Title: Protein content of human OVCAR-3 ovarian adenocarcinoma cells (rows 1–226 of 9973)

OVCAR-3 is a human ovarian adenocarcinoma line of high-grade serous type, derived from malignant ascites. These cells were grown in RPMI with fetal bovine serum. They were serum-starved for 4 hours before lysis as the unstimulated controls of a 33-cell-line proteome and phosphoproteome atlas.

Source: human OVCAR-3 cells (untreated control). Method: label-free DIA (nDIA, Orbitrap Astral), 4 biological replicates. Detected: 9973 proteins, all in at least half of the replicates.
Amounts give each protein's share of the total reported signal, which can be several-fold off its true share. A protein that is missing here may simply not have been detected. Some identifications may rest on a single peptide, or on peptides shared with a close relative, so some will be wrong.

H4C1 [P62805]: 17000 ppm; ACTB [P60709]: 13000 ppm; EEF1A1 [P68104]: 11000 ppm; KRT7 [P08729]: 8900 ppm; H2AC4/H2AC25 [P04908]: 8600 ppm; GAPDH [P04406]: 7900 ppm; H1-3 [P16402]: 7400 ppm; TUBB4B [P68371]: 6700 ppm; PPIA [P62937]: 6200 ppm; ENO1 [P06733]: 6000 ppm; H2BC21 [Q16778]: 5400 ppm.
HSP90AB1 [P08238]: 5100 ppm; TUBA1B [P68363]: 4900 ppm; RPS27A [P62979]: 4900 ppm; PKM [P14618]: 4500 ppm; KRT8 [P05787]: 4100 ppm; PRDX1 [Q06830]: 4000 ppm; YWHAB [P31946]: 3200 ppm; HSPA1A/HSPA1B [P0DMV8]: 3200 ppm; HSPA8 [P11142]: 3100 ppm; PFN1 [P07737]: 3100 ppm; ANXA5 [P08758]: 3000 ppm.
KRT18 [P05783]: 3000 ppm; H2AZ1/H2AZ2 [P0C0S5]: 2900 ppm; HSPE1 [P61604]: 2900 ppm; HNRNPA2B1 [P22626]: 2800 ppm; H3C1 [P68431]: 2800 ppm; TUBB [P07437]: 2700 ppm; HSP90AA1 [P07900]: 2700 ppm; ALDOA [P04075]: 2600 ppm; LDHB [P07195]: 2500 ppm; PGK1 [P00558]: 2500 ppm; KRT19 [P08727]: 2400 ppm.
HNRNPC [P07910]: 2400 ppm; NCL [P19338]: 2400 ppm; RPL27A [P46776]: 2300 ppm; RPSA [P08865]: 2300 ppm; LDHA [P00338]: 2200 ppm; HSPD1 [P10809]: 2100 ppm; ANXA2 [P07355]: 2100 ppm; YWHAZ [P63104]: 2100 ppm; RPL4 [P36578]: 2100 ppm; SLC25A5 [P05141]: 2100 ppm; CFL1 [P23528]: 2000 ppm.
RDX [P35241]: 2000 ppm; PPA1 [Q15181]: 2000 ppm; PHGDH [O43175]: 1900 ppm; NME2 [P22392]: 1900 ppm; ANXA1 [P04083]: 1900 ppm; KRT6A [P02538]: 1900 ppm; TPM4 [P67936]: 1800 ppm; RPS4X [P62701]: 1800 ppm; HSPB1 [P04792]: 1800 ppm; RPS16 [P62249]: 1700 ppm; EEF2 [P13639]: 1700 ppm.
RPL17 [P18621]: 1700 ppm; HSPA5 [P11021]: 1700 ppm; RPLP0 [P05388]: 1700 ppm; RAN [P62826]: 1700 ppm; PABPC1 [P11940]: 1700 ppm; EIF5A [P63241]: 1700 ppm; VDAC2 [P45880]: 1700 ppm; EEF1D [P29692]: 1600 ppm; TXN [P10599]: 1600 ppm; EIF4A1 [P60842]: 1600 ppm; RPL18 [Q07020]: 1600 ppm.
RPS25 [P62851]: 1600 ppm; HNRNPCL3/HNRNPCL4 [B7ZW38]: 1500 ppm; HNRNPK [P61978]: 1500 ppm; RPS7 [P62081]: 1500 ppm; RPLP2 [P05387]: 1500 ppm; RPS3 [P23396]: 1500 ppm; RPL7 [P18124]: 1500 ppm; UCHL1 [P09936]: 1500 ppm; EIF4A2 [Q14240]: 1500 ppm; RPS9 [P46781]: 1500 ppm; STMN1 [P16949]: 1500 ppm.
RPL27 [P61353]: 1500 ppm; TRAP1 [Q12931]: 1500 ppm; S100A6 [P06703]: 1400 ppm; RPS13 [P62277]: 1400 ppm; RPS8 [P62241]: 1400 ppm; MDH2 [P40926]: 1400 ppm; RPL7A [P62424]: 1400 ppm; RPL23A [P62750]: 1400 ppm; PRDX5 [P30044]: 1400 ppm; CRIP2 [P52943]: 1400 ppm; TPI1 [P60174]: 1400 ppm.
UBE2V1 [Q13404]: 1300 ppm; MYL6 [P60660]: 1300 ppm; EEF1G [P26641]: 1300 ppm; H1-2 [P16403]: 1300 ppm; HNRNPA1 [P09651]: 1300 ppm; KLHL6 [Q8WZ60]: 1300 ppm, found in 3 of 4; CLTC [Q00610]: 1300 ppm; RPS19 [P39019]: 1300 ppm; VCP [P55072]: 1300 ppm; TUBB2A [Q13885]: 1300 ppm; PRDX6 [P30041]: 1300 ppm.
FLNA [P21333]: 1200 ppm; YWHAE [P62258]: 1200 ppm; ACTN1 [P12814]: 1200 ppm; HNRNPU [Q00839]: 1200 ppm; HSPA9 [P38646]: 1200 ppm; CCT8 [P50990]: 1200 ppm; RPL35A [P18077]: 1200 ppm; MYH9 [P35579]: 1200 ppm; HNRNPD [Q14103]: 1200 ppm; NAP1L1 [P55209]: 1200 ppm; MIF [P14174]: 1200 ppm.
SNRPD3 [P62318]: 1200 ppm; NME1 [P15531]: 1200 ppm; HNRNPDL [O14979]: 1200 ppm; RPS14 [P62263]: 1100 ppm; ATP5F1A [P25705]: 1100 ppm; SOD1 [P00441]: 1100 ppm; AHCY [P23526]: 1100 ppm; HSP90B1 [P14625]: 1100 ppm; DDX5 [P17844]: 1100 ppm; PDIA3 [P30101]: 1100 ppm; TAF15 [Q92804]: 1100 ppm.
GSTP1 [P09211]: 1100 ppm; EEF1B2 [P24534]: 1100 ppm; ATP5F1B [P06576]: 1100 ppm; ACTN4 [O43707]: 1100 ppm; LGALS3 [P17931]: 1100 ppm; NPM1 [P06748]: 1100 ppm; RPL14 [P50914]: 1100 ppm; HNRNPM [P52272]: 1100 ppm; TPM3 [P06753]: 1000 ppm; CLIC1 [O00299]: 1000 ppm; AHNAK [Q09666]: 1000 ppm.
SLC25A6 [P12236]: 1000 ppm; CCT6A [P40227]: 1000 ppm; RPL13 [P26373]: 1000 ppm; RPS11 [P62280]: 1000 ppm; PARK7 [Q99497]: 1000 ppm; ALYREF [Q86V81]: 1000 ppm; CSE1L [P55060]: 1000 ppm; RPL31 [P62899]: 1000 ppm; HNRNPH1 [P31943]: 1000 ppm; H1-4 [P10412]: 1000 ppm; CALML3 [P27482]: 1000 ppm.
TALDO1 [P37837]: 980 ppm; PSAT1 [Q9Y617]: 970 ppm; TAGLN2 [P37802]: 970 ppm; ARF4 [P18085]: 970 ppm; VDAC3 [Q9Y277]: 970 ppm; PCBP1 [Q15365]: 960 ppm; RPL26 [P61254]: 950 ppm; PTMA [P06454]: 950 ppm; DDX39A [O00148]: 950 ppm; TUBB6 [Q9BUF5]: 930 ppm; ERP29 [P30040]: 930 ppm.
MDH1 [P40925]: 930 ppm; STIP1 [P31948]: 930 ppm; VDAC1 [P21796]: 930 ppm; PSME1 [Q06323]: 920 ppm; PGD [P52209]: 910 ppm; P4HB [P07237]: 910 ppm; CLTCL1 [P53675]: 910 ppm; SYNCRIP [O60506]: 910 ppm; ILF2 [Q12905]: 900 ppm; RPL12 [P30050]: 900 ppm; UBE2NL [Q5JXB2]: 890 ppm.
HNRNPA3 [P51991]: 890 ppm; YBX1 [P67809]: 880 ppm; RPL6 [Q02878]: 880 ppm; PA2G4 [Q9UQ80]: 880 ppm; RPL29 [P47914]: 880 ppm; FBLL1 [A6NHQ2]: 880 ppm; CSTB [P04080]: 880 ppm; PPIB [P23284]: 880 ppm; CAPZA1 [P52907]: 880 ppm; PRDX3 [P30048]: 870 ppm; RPL8 [P62917]: 870 ppm.
VCL [P18206]: 870 ppm; CCT4 [P50991]: 860 ppm; RPS18 [P62269]: 840 ppm; HMGA1 [P17096]: 840 ppm; DDX39B [Q13838]: 830 ppm; FASN [P49327]: 820 ppm; RAB7A [P51149]: 820 ppm; DSTN [P60981]: 820 ppm; TKT [P29401]: 820 ppm; RAB1B [Q9H0U4]: 820 ppm; RPL5 [P46777]: 820 ppm.
RPS2 [P15880]: 820 ppm; RPL13A [P40429]: 810 ppm; FLNB [O75369]: 810 ppm; HSP90AB3P [Q58FF7]: 810 ppm; LMNA [P02545]: 810 ppm; GPI [P06744]: 790 ppm; S100A11 [P31949]: 790 ppm; CCT2 [P78371]: 790 ppm; CS [O75390]: 790 ppm; RPL38 [P63173]: 790 ppm; PYGM [P11217]: 780 ppm.
COA6 [Q5JTJ3]: 780 ppm; CANX [P27824]: 780 ppm; MYL6B [P14649]: 770 ppm; PSMA1 [P25786]: 770 ppm; MT-CO2 [P00403]: 760 ppm; YWHAQ [P27348]: 760 ppm; EZR [P15311]: 760 ppm; CKB [P12277]: 750 ppm; S100A10 [P60903]: 750 ppm; LGALS1 [P09382]: 740 ppm; PARD6G [Q9BYG4]: 740 ppm.
RPS15A [P62244]: 740 ppm; USP14 [P54578]: 740 ppm; PTBP1 [P26599]: 740 ppm; RPL9 [P32969]: 730 ppm; RPL35 [P42766]: 730 ppm; COX5B [P10606]: 730 ppm; HNRNPL [P14866]: 730 ppm; PGAM1 [P18669]: 720 ppm; ACTG1 [P63261]: 710 ppm; XRCC5 [P13010]: 710 ppm; RPL36 [Q9Y3U8]: 710 ppm.
PDIA6 [Q15084]: 710 ppm; RPS24 [P62847]: 710 ppm; ARF3 [P61204]: 710 ppm; PKLR [P30613]: 700 ppm; CLDN6 [P56747]: 700 ppm; HMGCS2 [P54868]: 700 ppm.

The simple-epithelium keratins KRT7, KRT8, KRT18 and KRT19 rank among the most abundant proteins, consistent with the carcinoma's epithelial origin. They sit alongside the usual histones, chaperones, annexins and glycolytic enzymes.